Bacteroides thetaiotaomicron Possible sulfotransferase (BT_0416)

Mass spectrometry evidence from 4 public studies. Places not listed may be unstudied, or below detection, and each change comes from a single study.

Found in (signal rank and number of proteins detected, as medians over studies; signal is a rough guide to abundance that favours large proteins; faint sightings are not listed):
• cultured cells: no. 670 of 2000 (3 studies, 510 to 720)
• cultured cells (Bacteroides thetaiotaomicron with Agathobacter rectalis): no. 750 of 2000 (1 study)

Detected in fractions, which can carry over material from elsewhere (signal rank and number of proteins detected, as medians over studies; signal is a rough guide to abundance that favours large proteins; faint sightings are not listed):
• cultured cells, membranes: no. 210 of 3200 (1 study)